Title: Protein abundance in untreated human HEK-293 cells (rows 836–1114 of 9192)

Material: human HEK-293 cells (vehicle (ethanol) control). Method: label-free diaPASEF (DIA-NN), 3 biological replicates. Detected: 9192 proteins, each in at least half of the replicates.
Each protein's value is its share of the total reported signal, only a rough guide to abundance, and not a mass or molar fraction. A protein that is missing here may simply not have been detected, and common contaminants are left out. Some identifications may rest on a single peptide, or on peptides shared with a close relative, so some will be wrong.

EIF3H [O15372]: 270 ppm; SF3A3 [Q12874]: 270 ppm; EBNA1BP2 [Q99848]: 270 ppm; MRE11 [P49959]: 270 ppm; LMAN1 [P49257]: 270 ppm; COPB1 [P53618]: 270 ppm; TM9SF2 [Q99805]: 270 ppm; ANP32E [Q9BTT0]: 270 ppm; STT3A [P46977]: 270 ppm; MAP1LC3B2/MAP1LC3B [A6NCE7]: 270 ppm; CKS1B [P61024]: 270 ppm; LSM3 [P62310]: 270 ppm; CNIH4 [Q9P003]: 270 ppm; STUB1 [Q9UNE7]: 270 ppm; MANF [P55145]: 270 ppm; TUBB8 [Q3ZCM7]: 270 ppm; HEATR1 [Q9H583]: 270 ppm; MTPN [P58546]: 270 ppm; SPTBN1 [Q01082]: 270 ppm; AIMP1 [Q12904]: 270 ppm; ACTR3 [P61158]: 270 ppm; HACD3 [Q9P035]: 270 ppm; SF3B5 [Q9BWJ5]: 270 ppm; KARS1 [Q15046]: 270 ppm; ATXN10 [Q9UBB4]: 270 ppm; SAP18 [O00422]: 270 ppm; MCM4 [P33991]: 270 ppm; MOGS [Q13724]: 270 ppm.
DHX30 [Q7L2E3]: 270 ppm; GPX1 [P07203]: 270 ppm; VPS35 [Q96QK1]: 260 ppm; DAZAP1 [Q96EP5]: 260 ppm; STX7 [O15400]: 260 ppm; CDC5L [Q99459]: 260 ppm; HK1 [P19367]: 260 ppm; TUBA3C/TUBA3D/TUBA3E [P0DPH7]: 260 ppm; DDX1 [Q92499]: 260 ppm; ECPAS [Q5VYK3]: 260 ppm; USP11 [P51784]: 260 ppm; HSPBP1 [Q9NZL4]: 260 ppm; HAT1 [O14929]: 260 ppm; HCFC1 [P51610]: 260 ppm; PLIN3 [O60664]: 260 ppm; TTLL12 [Q14166]: 260 ppm; UQCRH [P07919]: 260 ppm; PHPT1 [Q9NRX4]: 260 ppm; ADSS2 [P30520]: 260 ppm; AARS1 [P49588]: 260 ppm; ANXA11 [P50995]: 260 ppm; VTA1 [Q9NP79]: 260 ppm; USP5 [P45974]: 260 ppm; COX17 [Q14061]: 260 ppm; PDCD6IP [Q8WUM4]: 260 ppm; MOB1B/MOB1A [Q7L9L4]: 260 ppm; HSP90AB2P [Q58FF8]: 260 ppm; HNRNPH2 [P55795]: 260 ppm.
CSNK2A1 [P68400]: 260 ppm; COPB2 [P35606]: 260 ppm; TOP2B [Q02880]: 260 ppm; ADAR [P55265]: 260 ppm; COPG1 [Q9Y678]: 260 ppm; UQCRC2 [P22695]: 260 ppm; CSK [P41240]: 260 ppm; PFDN2 [Q9UHV9]: 260 ppm; ACTBL2 [Q562R1]: 260 ppm; NUCKS1 [Q9H1E3]: 260 ppm; PNPT1 [Q8TCS8]: 260 ppm; NDUFA8 [P51970]: 260 ppm; AP1G1 [O43747]: 260 ppm; CKMT1A [P12532]: 260 ppm; DTYMK [P23919]: 260 ppm; ERP29 [P30040]: 260 ppm; EMC3 [Q9P0I2]: 260 ppm; PSMG1 [O95456]: 260 ppm; CORO1C [Q9ULV4]: 260 ppm; ARL8B [Q9NVJ2]: 260 ppm; TRA2B [P62995]: 250 ppm; LIG3 [P49916]: 250 ppm; MTDH [Q86UE4]: 250 ppm; IQGAP1 [P46940]: 250 ppm; SRSF5 [Q13243]: 250 ppm; CCDC47 [Q96A33]: 250 ppm; SLC16A1 [P53985]: 250 ppm; TIMM23 [O14925]: 250 ppm.
DNAJA2 [O60884]: 250 ppm; P4HA1 [P13674]: 250 ppm; ENSA [O43768]: 250 ppm; PTBP2 [Q9UKA9]: 250 ppm; MMAB [Q96EY8]: 250 ppm; MSN [P26038]: 250 ppm; FAM98B [Q52LJ0]: 250 ppm; GMPS [P49915]: 250 ppm; CARS1 [P49589]: 250 ppm; NAMPT [P43490]: 250 ppm; SAR1A [Q9NR31]: 250 ppm; DAD1 [P61803]: 250 ppm; ACIN1 [Q9UKV3]: 250 ppm; PSMB3 [P49720]: 250 ppm; TLN1 [Q9Y490]: 250 ppm; ARL3 [P36405]: 250 ppm; VAMP3 [Q15836]: 250 ppm; SH3BGRL [O75368]: 250 ppm; MAT2B [Q9NZL9]: 250 ppm; PDCD10 [Q9BUL8]: 250 ppm; PSMD2 [Q13200]: 250 ppm; IGF2BP3 [O00425]: 250 ppm; PAIP1 [Q9H074]: 250 ppm; UQCRB [P14927]: 250 ppm; PRPF40A [O75400]: 250 ppm; CHD4 [Q14839]: 250 ppm; DNAJC8 [O75937]: 250 ppm; PSMD1 [Q99460]: 250 ppm.
SEC61A1 [P61619]: 250 ppm; RFC3 [P40938]: 250 ppm; MGST2 [Q99735]: 250 ppm; TARDBP [Q13148]: 250 ppm; VAPA [Q9P0L0]: 240 ppm; METAP2 [P50579]: 240 ppm; UBL5 [Q9BZL1]: 240 ppm; PDCD6 [O75340]: 240 ppm; HSD17B4 [P51659]: 240 ppm; TIMM44 [O43615]: 240 ppm; GAR1 [Q9NY12]: 240 ppm; SH3GL1 [Q99961]: 240 ppm; DCTN2 [Q13561]: 240 ppm; GSR [P00390]: 240 ppm; KMT2D [O14686]: 240 ppm; NNT [Q13423]: 240 ppm; TMEM33 [P57088]: 240 ppm; CALU [O43852]: 240 ppm; GRB2 [P62993]: 240 ppm; RNPEP [Q9H4A4]: 240 ppm; COA6 [Q5JTJ3]: 240 ppm; PIN1 [Q13526]: 240 ppm; OTUB1 [Q96FW1]: 240 ppm; BAG2 [O95816]: 240 ppm; CRABP2 [P29373]: 240 ppm; LSM2 [Q9Y333]: 240 ppm; MRPL14 [Q6P1L8]: 240 ppm; NOC3L [Q8WTT2]: 240 ppm.
PTPA [Q15257]: 240 ppm; RPS6KA1 [Q15418]: 240 ppm; PLCL2 [Q9UPR0]: 240 ppm; CDK4 [P11802]: 240 ppm; TXNDC17 [Q9BRA2]: 240 ppm; KIF2A [O00139]: 240 ppm; AHCYL1 [O43865]: 240 ppm; IPO7 [O95373]: 240 ppm; CISD2 [Q8N5K1]: 240 ppm; UBE2K [P61086]: 240 ppm; PSMD7 [P51665]: 240 ppm; CKAP5 [Q14008]: 240 ppm; CAB39L [Q9H9S4]: 240 ppm; GNPDA1 [P46926]: 230 ppm; SEC63 [Q9UGP8]: 230 ppm; EIF5B [O60841]: 230 ppm; LONP1 [P36776]: 230 ppm; TMA7 [Q9Y2S6]: 230 ppm; PRPS2 [P11908]: 230 ppm; GORASP2 [Q9H8Y8]: 230 ppm; PDCD4 [Q53EL6]: 230 ppm; DKC1 [O60832]: 230 ppm; ECI1 [P42126]: 230 ppm; PSMC2 [P35998]: 230 ppm; SERPINH1 [P50454]: 230 ppm; TCEA1 [P23193]: 230 ppm; COMT [P21964]: 230 ppm; SCP2 [P22307]: 230 ppm.
CBX3 [Q13185]: 230 ppm; CLPP [Q16740]: 230 ppm; FXR2 [P51116]: 230 ppm; TRAPPC3 [O43617]: 230 ppm; ACAA2 [P42765]: 230 ppm; NHLRC2 [Q8NBF2]: 230 ppm; RFC2 [P35250]: 230 ppm; SCRN1 [Q12765]: 230 ppm; MAP1B [P46821]: 230 ppm; CKAP4 [Q07065]: 230 ppm; TOMM20 [Q15388]: 230 ppm; SGTA [O43765]: 230 ppm; SRP72 [O76094]: 230 ppm; GLOD4 [Q9HC38]: 230 ppm; IARS2 [Q9NSE4]: 230 ppm; NSDHL [Q15738]: 230 ppm; RPA2 [P15927]: 230 ppm; SURF4 [O15260]: 230 ppm; SLC3A2 [P08195]: 230 ppm; RAD50 [Q92878]: 220 ppm; ATP6V1A [P38606]: 220 ppm; SSR4 [P51571]: 220 ppm; ALDH7A1 [P49419]: 220 ppm; SRP68 [Q9UHB9]: 220 ppm; ZWILCH [Q9H900]: 220 ppm; COPZ1 [P61923]: 220 ppm; TRIAP1 [O43715]: 220 ppm; ACBD3 [Q9H3P7]: 220 ppm.
NDUFA5 [Q16718]: 220 ppm; MAP4 [P27816]: 220 ppm; RAB1B [Q9H0U4]: 220 ppm; RCN2 [Q14257]: 220 ppm; ANXA1 [P04083]: 220 ppm; PSMB7 [Q99436]: 220 ppm; PAK2 [Q13177]: 220 ppm; MRPL49 [Q13405]: 220 ppm; CDC37 [Q16543]: 220 ppm; KIF21A [Q7Z4S6]: 220 ppm; EIF1 [P41567]: 220 ppm; CRYZ [Q08257]: 220 ppm; IK [Q13123]: 220 ppm; MSH2 [P43246]: 220 ppm; MT-CYB [P00156]: 220 ppm; YTHDF2 [Q9Y5A9]: 220 ppm; NDUFB9 [Q9Y6M9]: 220 ppm; THOC3 [Q96J01]: 220 ppm; WDR1 [O75083]: 220 ppm; DNPH1 [O43598]: 220 ppm; LETM1 [O95202]: 220 ppm; TCERG1 [O14776]: 220 ppm; TUBB6 [Q9BUF5]: 220 ppm; OXSR1 [O95747]: 220 ppm; PSMB2 [P49721]: 220 ppm; SSR1 [P43307]: 220 ppm; RRM1 [P23921]: 220 ppm; SRPK1 [Q96SB4]: 220 ppm.
SERPINB6 [P35237]: 220 ppm; DPY30 [Q9C005]: 220 ppm; CRKL [P46109]: 220 ppm; MRPL19 [P49406]: 220 ppm; ZC3H15 [Q8WU90]: 220 ppm; ZW10 [O43264]: 220 ppm; SEC24C [P53992]: 220 ppm; COPS3 [Q9UNS2]: 220 ppm; DCXR [Q7Z4W1]: 220 ppm; EIF3D [O15371]: 220 ppm; ZRANB2 [O95218]: 220 ppm; PPME1 [Q9Y570]: 220 ppm; RAP1A [P62834]: 220 ppm; NDUFS2 [O75306]: 220 ppm; SNRPA [P09012]: 220 ppm; SEC23B [Q15437]: 220 ppm; CAST [P20810]: 210 ppm; HDDC2 [Q7Z4H3]: 210 ppm; RAB14 [P61106]: 210 ppm; SMC3 [Q9UQE7]: 210 ppm; EIF4E [P06730]: 210 ppm; PELP1 [Q8IZL8]: 210 ppm; MRTO4 [Q9UKD2]: 210 ppm; ATP5ME [P56385]: 210 ppm; TES [Q9UGI8]: 210 ppm; PPIF [P30405]: 210 ppm; VPS45 [Q9NRW7]: 210 ppm; MRPS27 [Q92552]: 210 ppm.
RPL38 [P63173]: 210 ppm; SRRT [Q9BXP5]: 210 ppm; PAXX [Q9BUH6]: 210 ppm; CPNE1 [Q99829]: 210 ppm; PABPC4 [Q13310]: 210 ppm; FLOT2 [Q14254]: 210 ppm; FLNC [Q14315]: 210 ppm; TUBG1 [P23258]: 210 ppm; SORD [Q00796]: 210 ppm; TOMM40 [O96008]: 210 ppm; VBP1 [P61758]: 210 ppm; SMC1A [Q14683]: 210 ppm; RANBP3 [Q9H6Z4]: 210 ppm; GNAI2 [P04899]: 210 ppm; GGCT [O75223]: 210 ppm; SRP54 [P61011]: 210 ppm; USP9X [Q93008]: 210 ppm; TM9SF3 [Q9HD45]: 210 ppm; TBC1D4 [O60343]: 210 ppm; DIAPH1 [O60610]: 210 ppm; TBCE [Q15813]: 210 ppm; MDC1 [Q14676]: 210 ppm; MESD [Q14696]: 210 ppm; PEF1 [Q9UBV8]: 210 ppm; BAZ1B [Q9UIG0]: 210 ppm; TPT1 [P13693]: 210 ppm; SRPRA [P08240]: 210 ppm.